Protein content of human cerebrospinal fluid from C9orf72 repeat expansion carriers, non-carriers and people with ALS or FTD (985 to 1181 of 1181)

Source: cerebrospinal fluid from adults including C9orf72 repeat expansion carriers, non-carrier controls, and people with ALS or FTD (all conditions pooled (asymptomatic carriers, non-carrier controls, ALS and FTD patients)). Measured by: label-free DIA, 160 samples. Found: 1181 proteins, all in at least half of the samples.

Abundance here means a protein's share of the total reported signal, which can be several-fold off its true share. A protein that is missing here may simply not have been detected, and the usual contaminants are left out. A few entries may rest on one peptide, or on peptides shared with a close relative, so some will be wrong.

Adhesion G protein-coupled receptor L2 (ADGRL2): 8.5 ppm, seen in 155 of 160; Filamin-C (FLNC): 8.5 ppm, seen in 108 of 160; Chemokine-like protein TAFA-2 (TAFA2): 8.5 ppm, seen in 151 of 160; Carboxypeptidase B (CPB1): 8.4 ppm, seen in 158 of 160; Neutrophil gelatinase-associated lipocalin (LCN2): 8.3 ppm, seen in 143 of 160; Leukocyte elastase inhibitor (SERPINB1): 8.3 ppm, seen in 158 of 160; GDP-fucose protein O-fucosyltransferase 4 (FUT11): 8.3 ppm, seen in 157 of 160; Adherens junction-associated protein 1 (AJAP1): 8.3 ppm, seen in 155 of 160.
Non-selective voltage-gated ion channel VDAC2 (VDAC2): 8.3 ppm, seen in 152 of 160; Extracellular serine/threonine protein kinase FAM20C (FAM20C): 8.2 ppm, seen in 147 of 160; Endoplasmic reticulum resident protein 44 (ERP44): 8.2 ppm, seen in 159 of 160; Transport and Golgi organization protein 1 homolog (MIA3): 8.1 ppm, seen in 119 of 160; Complement component C1q receptor (CD93): 8.1 ppm, seen in 147 of 160; Catalase (CAT): 8.1 ppm, seen in 89 of 160; Heterogeneous nuclear ribonucleoproteins A2/B1 (HNRNPA2B1): 8.1 ppm; Gamma-interferon-inducible lysosomal thiol reductase (IFI30): 8.1 ppm, seen in 156 of 160.
Calcium/calmodulin-dependent protein kinase type II subunit delta (CAMK2D): 8 ppm, seen in 129 of 160; Growth factor receptor-bound protein 2 (GRB2): 8 ppm, seen in 155 of 160; CD9 antigen (CD9): 8 ppm, seen in 148 of 160; Non-selective voltage-gated ion channel VDAC3 (VDAC3): 8 ppm, seen in 90 of 160; Leucine-rich repeat transmembrane neuronal protein 2 (LRRTM2): 7.8 ppm, seen in 151 of 160; Phosphoglucomutase-1 (PGM1): 7.8 ppm, seen in 157 of 160; Anthrax toxin receptor 1 (ANTXR1): 7.7 ppm, seen in 155 of 160; Low-density lipoprotein receptor-related protein 1B (LRP1B): 7.7 ppm, seen in 152 of 160.
Cyclic GMP-AMP phosphodiesterase SMPDL3A (SMPDL3A): 7.7 ppm, seen in 151 of 160; S-formylglutathione hydrolase (ESD): 7.7 ppm, seen in 150 of 160; Sodium/potassium-transporting ATPase subunit beta-1 (ATP1B1): 7.7 ppm, seen in 153 of 160; Myelin regulatory factor (MYRF): 7.7 ppm, seen in 156 of 160; C-type mannose receptor 2 (MRC2): 7.5 ppm; Transmembrane protein 132B (TMEM132B): 7.4 ppm, seen in 152 of 160; Disintegrin and metalloproteinase domain-containing protein 23 (ADAM23): 7.4 ppm, seen in 154 of 160; BTB/POZ domain-containing protein KCTD12 (KCTD12): 7.4 ppm, seen in 152 of 160.
Non-selective voltage-gated ion channel VDAC1 (VDAC1): 7.4 ppm, seen in 85 of 160; Protein disulfide isomerase CRELD1 (CRELD1): 7.4 ppm, seen in 147 of 160; Type 2 lactosamine alpha-2,3-sialyltransferase (ST3GAL6): 7.3 ppm, seen in 145 of 160; Integral membrane protein DGCR2/IDD (DGCR2): 7.2 ppm, seen in 154 of 160; Voltage-dependent calcium channel subunit alpha-2/delta-3 (CACNA2D3): 7.2 ppm, seen in 154 of 160; Contactin-associated protein-like 5 (CNTNAP5): 7.1 ppm, seen in 152 of 160; Aldo-keto reductase family 1 member B1 (AKR1B1): 7.1 ppm, seen in 158 of 160; ADAM DEC1 (ADAMDEC1): 7 ppm, seen in 128 of 160.
Histone H1.4 (H1-4/H1-3/H1-2): 7 ppm, seen in 137 of 160; Angiotensin-converting enzyme (ACE): 7 ppm, seen in 157 of 160; Chitinase domain-containing protein 1 (CHID1): 7 ppm, seen in 157 of 160; Isocitrate dehydrogenase [NADP] cytoplasmic (IDH1): 6.9 ppm, seen in 153 of 160; Neuroligin-4, X-linked (NLGN4X/NLGN4Y): 6.9 ppm, seen in 154 of 160; Beta-actin-like protein 2 (ACTBL2): 6.9 ppm, seen in 116 of 160; Cadherin-20 (CDH20): 6.8 ppm, seen in 124 of 160; Kunitz-type protease inhibitor 1 (SPINT1): 6.7 ppm, seen in 149 of 160.
Beta-secretase 1 (BACE1): 6.7 ppm, seen in 150 of 160; Midkine (MDK): 6.7 ppm, seen in 144 of 160; Immunoglobulin heavy variable 1-45 (IGHV1-45): 6.5 ppm, seen in 129 of 160; Tubulin-like protein alpha-4B (TUBA4B): 6.5 ppm, seen in 101 of 160; Selenoprotein F (SELENOF): 6.4 ppm, seen in 139 of 160; Cadherin-1 (CDH1): 6.4 ppm, seen in 152 of 160; Apolipoprotein F (APOF): 6.3 ppm, seen in 133 of 160; Inactive carboxypeptidase-like protein X2 (CPXM2): 6.3 ppm, seen in 139 of 160.
Beta-1,4 N-acetylgalactosaminyltransferase 1 (B4GALNT1): 6.3 ppm, seen in 142 of 160; Gamma-aminobutyric acid receptor-associated protein-like 2 (GABARAPL2): 6.3 ppm, seen in 149 of 160; Protein S100-A4 (S100A4): 6.2 ppm, seen in 144 of 160; Microfibrillar-associated protein 2 (MFAP2): 6.2 ppm, seen in 154 of 160; Hypoxanthine-guanine phosphoribosyltransferase (HPRT1): 6.2 ppm, seen in 136 of 160; Proprotein convertase subtilisin/kexin type 9 (PCSK9): 6.1 ppm, seen in 135 of 160; Nectin-2 (NECTIN2): 6 ppm, seen in 149 of 160; Nck-associated protein 5 (NCKAP5): 5.9 ppm, seen in 111 of 160.
Aldehyde dehydrogenase 1A1 (ALDH1A1): 5.9 ppm, seen in 146 of 160; Lysosomal acid phosphatase (ACP2): 5.9 ppm, seen in 130 of 160; Transketolase (TKT): 5.9 ppm; Coagulation factor XI (F11): 5.8 ppm, seen in 127 of 160; Heat shock protein beta-1 (HSPB1): 5.7 ppm, seen in 136 of 160; Immunoglobulin superfamily member 1 (IGSF1): 5.7 ppm, seen in 150 of 160; Glutaredoxin-1 (GLRX): 5.6 ppm, seen in 151 of 160; Carboxypeptidase D (CPD): 5.6 ppm, seen in 148 of 160.
Small ubiquitin-related modifier 3 (SUMO3/SUMO2/SUMO4): 5.6 ppm, seen in 156 of 160; Alpha-2,8-sialyltransferase 8E (ST8SIA5): 5.6 ppm, seen in 147 of 160; Collagen alpha-1(IV) chain (COL4A1): 5.5 ppm, seen in 134 of 160; Epidermal growth factor receptor (EGFR): 5.5 ppm, seen in 150 of 160; Hyaluronidase-1 (HYAL1): 5.5 ppm, seen in 122 of 160; Legumain (LGMN): 5.4 ppm, seen in 124 of 160; Glycerophosphocholine cholinephosphodiesterase ENPP6 (ENPP6): 5.4 ppm, seen in 153 of 160; Calmodulin-1 (CALM1/CALM2/CALM3): 5.4 ppm, seen in 104 of 160.
Deoxyribonuclease-2-alpha (DNASE2): 5.4 ppm, seen in 126 of 160; Polypeptide N-acetylgalactosaminyltransferase 15 (GALNT15): 5.3 ppm, seen in 133 of 160; Acylphosphatase-1 (ACYP1): 5.2 ppm, seen in 100 of 160; Protein FAM3A (FAM3A): 5.2 ppm, seen in 129 of 160; Cocaine- and amphetamine-regulated transcript protein (CARTPT): 5.1 ppm, seen in 147 of 160; Pantetheinase (VNN1): 5.1 ppm, seen in 99 of 160; Chemokine-like protein TAFA-1 (TAFA1): 5.1 ppm, seen in 124 of 160; Laminin subunit alpha-4 (LAMA4): 5 ppm, seen in 145 of 160.
Alpha-N-acetylgalactosaminide alpha-2,6-sialyltransferase 1 (ST6GALNAC1): 5 ppm, seen in 148 of 160; Plexin-B3 (PLXNB3): 5 ppm, seen in 141 of 160; Immunoglobulin heavy variable 3-23 (IGHV3-23): 5 ppm, seen in 94 of 160; Bone morphogenetic protein 6 (BMP6): 4.9 ppm, seen in 137 of 160; Proteasome subunit beta type-1 (PSMB1): 4.9 ppm, seen in 121 of 160; Chloride intracellular channel protein 4 (CLIC4): 4.8 ppm, seen in 143 of 160; Protein disulfide-isomerase A4 (PDIA4): 4.7 ppm, seen in 156 of 160; Protein FAM171A1 (FAM171A1): 4.7 ppm, seen in 151 of 160.
Ephrin-A5 (EFNA5): 4.7 ppm, seen in 87 of 160; Armadillo-like helical domain-containing protein 4 (ARMH4): 4.7 ppm, seen in 142 of 160; ATP synthase F(1) complex subunit beta, mitochondrial (ATP5F1B): 4.7 ppm, seen in 145 of 160; Alpha-1,6-mannosylglycoprotein 6-beta-N-acetylglucosaminyltransferase A (MGAT5): 4.7 ppm, seen in 140 of 160; TGF-beta receptor type-2 (TGFBR2): 4.6 ppm, seen in 125 of 160; Trophoblast glycoprotein (TPBG): 4.6 ppm, seen in 130 of 160; Calcium/calmodulin-dependent protein kinase type II subunit gamma (CAMK2G): 4.6 ppm, seen in 110 of 160; Endothelin-3 (EDN3): 4.5 ppm, seen in 92 of 160.
GDNF family receptor alpha-1 (GFRA1): 4.5 ppm, seen in 149 of 160; Layilin (LAYN): 4.5 ppm, seen in 110 of 160; MAM domain-containing glycosylphosphatidylinositol anchor protein 1 (MDGA1): 4.5 ppm, seen in 142 of 160; N-acetylgalactosamine-6-sulfatase (GALNS): 4.5 ppm, seen in 117 of 160; Transmembrane 9 superfamily member 3 (TM9SF3): 4.4 ppm, seen in 134 of 160; Leucine-rich repeat transmembrane protein FLRT1 (FLRT1): 4.4 ppm, seen in 121 of 160; Collagen alpha-1(XXVIII) chain (COL28A1): 4.4 ppm, seen in 128 of 160; Synaptotagmin-1 (SYT1): 4.4 ppm, seen in 120 of 160.
Carboxypeptidase M (CPM): 4.4 ppm, seen in 133 of 160; BOS complex subunit NOMO1 (NOMO1): 4.3 ppm, seen in 125 of 160; Receptor-type tyrosine-protein phosphatase T (PTPRT): 4.3 ppm, seen in 106 of 160; Cadherin-22 (CDH22): 4.3 ppm, seen in 118 of 160; Glutathione hydrolase 7 (GGT7): 4.3 ppm, seen in 144 of 160; Immunoglobulin heavy variable 3-73 (IGHV3-73): 4.2 ppm, seen in 108 of 160; Glyoxalase domain-containing protein 4 (GLOD4): 4.2 ppm, seen in 101 of 160; Exostosin-2 (EXT2): 4.2 ppm, seen in 118 of 160.
Semaphorin-3C (SEMA3C): 4.2 ppm, seen in 125 of 160; Thioredoxin domain-containing protein 5 (TXNDC5): 4.2 ppm, seen in 153 of 160; Immunoglobulin heavy variable 1-69D (IGHV1-69D): 4.2 ppm, seen in 95 of 160; Ephrin type-B receptor 2 (EPHB2): 4.1 ppm, seen in 134 of 160; Somatostatin (SST): 4.1 ppm, seen in 94 of 160; A disintegrin and metalloproteinase with thrombospondin motifs 4 (ADAMTS4): 4.1 ppm, seen in 117 of 160; Plexin-A1 (PLXNA1): 4 ppm, seen in 135 of 160; Heat shock-related 70 kDa protein 2 (HSPA2): 4 ppm, seen in 133 of 160.
Lysosomal alpha-mannosidase (MAN2B1): 4 ppm, seen in 105 of 160; Tubulin-specific chaperone A (TBCA): 3.9 ppm, seen in 115 of 160; Leucine-rich repeat and fibronectin type-III domain-containing protein 2 (LRFN2): 3.9 ppm, seen in 99 of 160; Sodium/potassium-transporting ATPase subunit alpha-1 (ATP1A1): 3.9 ppm, seen in 136 of 160; Leukocyte immunoglobulin-like receptor subfamily B member 4 (LILRB4): 3.9 ppm, seen in 135 of 160; ADAMTS-like protein 2 (ADAMTSL2): 3.9 ppm, seen in 132 of 160; Frizzled-7 (FZD7/FZD2): 3.8 ppm, seen in 128 of 160; Retinol-binding protein 3 (RBP3): 3.8 ppm, seen in 101 of 160.
Periostin (POSTN): 3.8 ppm, seen in 122 of 160; Fumarylacetoacetase (FAH): 3.8 ppm, seen in 136 of 160; WAP four-disulfide core domain protein 2 (WFDC2): 3.7 ppm, seen in 138 of 160; Cytochrome c oxidase assembly protein COX16 homolog, mitochondrial (COX16): 3.7 ppm, seen in 127 of 160; Divergent protein kinase domain 2B (DIPK2B): 3.7 ppm, seen in 145 of 160; Galactocerebrosidase (GALC): 3.7 ppm, seen in 113 of 160; Protein S100-B (S100B): 3.7 ppm, seen in 137 of 160; 60 kDa heat shock protein, mitochondrial (HSPD1): 3.6 ppm, seen in 148 of 160.
Ribitol 5-phosphate transferase FKRP (FKRP): 3.6 ppm, seen in 98 of 160; DNA damage-binding protein 1 (DDB1): 3.6 ppm, seen in 126 of 160; UL16-binding protein 2 (ULBP2): 3.5 ppm, seen in 103 of 160; Transmembrane protein 132E (TMEM132E): 3.5 ppm, seen in 110 of 160; Disintegrin and metalloproteinase domain-containing protein 9 (ADAM9): 3.5 ppm, seen in 136 of 160; Vesicle-associated membrane protein-associated protein A (VAPA): 3.4 ppm, seen in 99 of 160; Mannosyl-oligosaccharide 1,2-alpha-mannosidase IB (MAN1A2): 3.4 ppm, seen in 131 of 160; FRAS1-related extracellular matrix protein 2 (FREM2): 3.4 ppm, seen in 117 of 160.
Cell cycle exit and neuronal differentiation protein 1 (CEND1): 3.4 ppm, seen in 98 of 160; Fatty acid-binding protein, adipocyte (FABP4): 3.4 ppm, seen in 95 of 160; Uncharacterized protein C16orf96 (C16orf96): 3.3 ppm, seen in 97 of 160; 14-3-3 protein epsilon (YWHAE): 3.3 ppm, seen in 127 of 160; Ectonucleoside triphosphate diphosphohydrolase 6 (ENTPD6): 3.3 ppm, seen in 135 of 160; Leucine-rich repeat and transmembrane domain-containing protein 2 (LRTM2): 3.3 ppm, seen in 107 of 160; Semaphorin-4D (SEMA4D): 3.3 ppm, seen in 83 of 160; Neurogranin (NRGN): 3.2 ppm, seen in 121 of 160.
Cystatin-SN (CST1): 3.1 ppm, seen in 84 of 160; Protein lifeguard 2 (FAIM2): 3 ppm, seen in 94 of 160; Sphingosine 1-phosphate receptor 1 (S1PR1): 2.9 ppm, seen in 102 of 160; Extracellular sulfatase Sulf-2 (SULF2): 2.9 ppm, seen in 117 of 160; Leucine-rich repeat and immunoglobulin-like domain-containing nogo receptor-interacting protein 3 (LINGO3): 2.9 ppm, seen in 122 of 160; Desmoplakin (DSP): 2.8 ppm, seen in 84 of 160; DBH-like monooxygenase protein 1 (MOXD1): 2.8 ppm, seen in 112 of 160; Ubiquitin-conjugating enzyme E2 D3 (UBE2D3/UBE2D2): 2.7 ppm, seen in 101 of 160.
Urokinase plasminogen activator surface receptor (PLAUR): 2.6 ppm, seen in 99 of 160; Cadherin-18 (CDH18): 2.6 ppm, seen in 101 of 160; Solute carrier family 38 member 10 (SLC38A10): 2.5 ppm, seen in 113 of 160; Protein S100-A11 (S100A11): 2.5 ppm, seen in 118 of 160; Collagen alpha-1(XXI) chain (COL21A1): 2.5 ppm, seen in 118 of 160; Laminin subunit gamma-3 (LAMC3): 2.5 ppm, seen in 114 of 160; Vitrin (VIT): 2.5 ppm, seen in 101 of 160; Platelet basic protein (PPBP): 2.4 ppm, seen in 97 of 160.
Heparan-sulfate 6-O-sulfotransferase 1 (HS6ST1): 2.4 ppm, seen in 83 of 160; Syntaxin-7 (STX7): 2.4 ppm, seen in 93 of 160; CD99 antigen (CD99): 2.4 ppm, seen in 87 of 160; Leukocyte cell-derived chemotaxin-2 (LECT2): 2.4 ppm, seen in 106 of 160; Bifunctional heparan sulfate N-deacetylase/N-sulfotransferase 1 (NDST1): 2.3 ppm, seen in 107 of 160; Neuronal membrane glycoprotein M6-a (GPM6A): 2.1 ppm, seen in 89 of 160; Splicing factor 3A subunit 1 (SF3A1): 2.1 ppm, seen in 90 of 160; Pro-MCH (PMCH): 1.9 ppm, seen in 97 of 160.
Pappalysin-2 (PAPPA2): 1.8 ppm, seen in 101 of 160; Ficolin-3 (FCN3): 1.7 ppm, seen in 87 of 160; Inactive dipeptidyl peptidase 10 (DPP10): 1.6 ppm, seen in 104 of 160; NPC intracellular cholesterol transporter 1 (NPC1): 1.5 ppm, seen in 84 of 160; Annexin A1 (ANXA1): 1.3 ppm, seen in 97 of 160; WD repeat-containing protein 1 (WDR1): 1.3 ppm, seen in 88 of 160; Matrix metalloproteinase-17 (MMP17): 1.3 ppm, seen in 83 of 160; Sodium/calcium exchanger 2 (SLC8A2): 1.3 ppm, seen in 90 of 160.
Tumor necrosis factor ligand superfamily member 12 (TNFSF12): 1.2 ppm, seen in 94 of 160; Putative uncharacterized protein ENSP00000380674 (A8MTW9): 1.2 ppm, seen in 89 of 160; Latent-transforming growth factor beta-binding protein 3 (LTBP3): 1.2 ppm, seen in 81 of 160; Histone H1.5 (H1-5): 1.2 ppm, seen in 84 of 160; Hepatocyte growth factor receptor (MET): 1.1 ppm, seen in 85 of 160.